## Aquaporin-11 (Aqp11) in Mus musculus

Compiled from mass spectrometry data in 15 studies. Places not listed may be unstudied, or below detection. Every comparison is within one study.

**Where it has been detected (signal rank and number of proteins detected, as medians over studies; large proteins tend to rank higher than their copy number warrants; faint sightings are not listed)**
- thymus | #2800 of 5700 (2 studies, 2000 to 3500)
- brain endothelial cells | #2700 of 4300 (1 study)
- liver | #3800 of 7100 (7 studies, 2600 to 4700)
- hepatocytes | #4000 of 7700 (2 studies, 2800 to 5300)
- small intestine | #4000 of 6900 (1 study)
- primary neurons | #5000 of 9200 (1 study)
- kidney | #4500 of 7400 (3 studies, 3300 to 4800)
- intestine | #5300 of 7800 (2 studies, 5000 to 5500)

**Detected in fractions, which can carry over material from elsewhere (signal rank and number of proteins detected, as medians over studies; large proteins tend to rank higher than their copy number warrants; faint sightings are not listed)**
- brain microvessels, microvascular fragments | #2200 of 9100 (1 study)

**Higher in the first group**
- kidney of C57BL/6J mice | 4 weeks vs 1 week of age | 1.8x (n=10)
- cytoplasmic fraction of livers from 3-month-old C57BL/6 mice | hepatocyte-specific Atg7 knockout vs control | 2.1x

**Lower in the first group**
- liver of mice | liver-specific Lonp1 knockout vs wild type | 2.1x (n=3)

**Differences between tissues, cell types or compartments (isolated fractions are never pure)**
- Mus musculus | thymus vs spleen | quantified only in thymus (n=3)